== Pseudomonas putida Cbb3-type cytochrome c oxidase subunit (ccoP-1) [Q88F46] ==

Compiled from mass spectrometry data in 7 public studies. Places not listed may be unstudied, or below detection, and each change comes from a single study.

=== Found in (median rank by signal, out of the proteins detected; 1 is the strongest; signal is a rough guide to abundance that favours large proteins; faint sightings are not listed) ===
- cultured cells; no. 600 of 1800 (7 studies, 330 to 820)

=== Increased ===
- engineered Pseudomonas putida KT2440 strain 2162 cells | gacA deletion vs parent strain | 1.7× (n=4)
- Pseudomonas putida KT2440 wild-type strain cultures | glucose with acetate vs glucose alone | 1.6× (n=3)
- cells of engineered Pseudomonas putida KT2440 strains | evolved strain LSM1 vs parental strain JE3692, both in glucose minimal medium | 4.5× (n=4)
- cells of engineered Pseudomonas putida KT2440 strains | high sugar mixture vs glucose minimal medium, evolved strain LSM1 | 1.6× (n=4)

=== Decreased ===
- Pseudomonas putida KT2440 wild-type strain cultures | acetate vs glucose as carbon source | 1.6× (n=3)
- Pseudomonas putida KT2440 engineered strain 2595 | 24 h vs 8 h in deepwell plates | 1.7× (n=3)
- Pseudomonas putida KT2440 engineered strain 2595 | 48 h vs 8 h in deepwell plates | 2.1× (n=3)
- Pseudomonas putida KT2440 engineered strain 2595 | 24 h vs 8 h in tubes | 1.5× (n=3)
- Pseudomonas putida KT2440 engineered strain 2595 | 48 h vs 8 h in tubes | 2.2× (n=3)